# STE24 CAAX prenyl protease 1, Saccharomyces cerevisiae

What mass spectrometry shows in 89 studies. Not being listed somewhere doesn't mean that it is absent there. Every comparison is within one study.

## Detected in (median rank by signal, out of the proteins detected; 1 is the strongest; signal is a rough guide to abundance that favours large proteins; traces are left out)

meiotic cells  no. 630 of 2600 (1 study)
cultured cells  no. 840 of 3200 (73 studies, middle half 650 to 960)
colonies  no. 950 of 2500 (1 study)

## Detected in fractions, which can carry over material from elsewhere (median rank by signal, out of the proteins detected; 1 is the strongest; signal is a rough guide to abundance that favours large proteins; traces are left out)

cultured cells, vacuolar membrane  no. 88 of 2600 (1 study)
cultured cells, 6,000 g pellet  no. 190 of 4000 (1 study)
cultured cells, ER membranes, Rtn1 immunoisolation  no. 180 of 1600 (1 study)
cultured cells, 3,000 g pellet  no. 280 of 3900 (1 study)
cultured cells, 1,000 g pellet  no. 310 of 3900 (1 study)
cultured cells, 12,000 g pellet  no. 330 of 3600 (1 study)
cultured cells, insoluble fraction  no. 330 of 3000 (2 studies, 260 to 400)
cultured cells, vacuoles  no. 300 of 2000 (3 studies, 300 to 450)
cultured cells, mitochondria  no. 370 of 2800 (5 studies, 170 to 470)
cultured cells, nucleus  no. 560 of 3400 (2 studies, 190 to 940)
cultured cells, carbonate-washed membranes  no. 630 of 2900 (1 study)
cultured cells, ER membranes, Elo3 immunoisolation  no. 600 of 2100 (1 study)
cultured cells, 24,000 g pellet  no. 820 of 3400 (1 study)
cultured cells, chromatin  no. 1200 of 4000 (1 study)

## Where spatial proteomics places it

endoplasmic reticulum  yeast cells

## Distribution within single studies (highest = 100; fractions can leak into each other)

fractions of cultured cells: ER membranes, Rtn1 immunoisolation 100, carbonate-washed membranes 18, crude membranes 8, whole 4
fractions of cultured cells: 6,000 g pellet 100, 3,000 g pellet 85, 1,000 g pellet 71, 12,000 g pellet 44, down to 78,000 g pellet 1

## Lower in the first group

nitrogen limitation (C/N 50) vs carbon limitation [Saccharomyces cerevisiae chemostat cultures at dilution rate 0.2 per hour]: 1.4× (n=2)
heat stress 37 °C for 30 min vs 25 °C, both with bortezomib [Saccharomyces cerevisiae cells in culture, treated with bortezomib]: 2× (n=3)
Zeocin vs untreated, in wild-type cells [chromatin fraction of alpha-factor G1-arrested Saccharomyces cerevisiae cells]: 1.4× (n=3)
42 °C for 60 min vs 25 °C, Hsf1-depleted Msn2/4-deleted cells [Saccharomyces cerevisiae cells]: 2.4× (n=3)
37 °C for 60 min vs 25 °C, Hsf1-depleted Msn2/4-deleted cells [Saccharomyces cerevisiae cells]: 1.6× (n=3)
Hsf1 depletion with Msn2/Msn4 deletion vs wild type, at 37 °C for 60 min [Saccharomyces cerevisiae cells]: 1.8× (n=3)
desiccated and rehydrated soluble fraction vs total lysate [clarified lysate of Saccharomyces cerevisiae BY4742 cells from log-phase culture]: 8.3× (n=3)

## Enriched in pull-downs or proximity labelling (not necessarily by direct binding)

ALFA-tagged Lcb1 pull-down vs untagged control pull-down [anti-ALFA pull-downs from Saccharomyces cerevisiae cells]: 3.5× (n=3)
ALFA-tagged Lcb1 lacking transmembrane helix 1 pull-down vs untagged control pull-down [anti-ALFA pull-downs from Saccharomyces cerevisiae cells]: 2.1× (n=3)
V5-Pdr3 pull-down vs untagged control, both under import stress [anti-V5 pull-downs of V5-Pdr3 from W303 yeast cells vs anti-V5 pull-downs from W303 yeast cells (no V5 tag control)]: 5.4× (n=2)

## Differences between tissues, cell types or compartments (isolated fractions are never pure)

Elo3-isolated ER membranes vs whole cell lysate [Saccharomyces cerevisiae cells expressing Elo3 bait grown in SCD complete medium]: 15× higher (n=3)
Rtn1-isolated ER membranes vs whole cell lysate [Saccharomyces cerevisiae cells expressing Rtn1 bait grown in SCD complete medium]: 11× higher (n=3)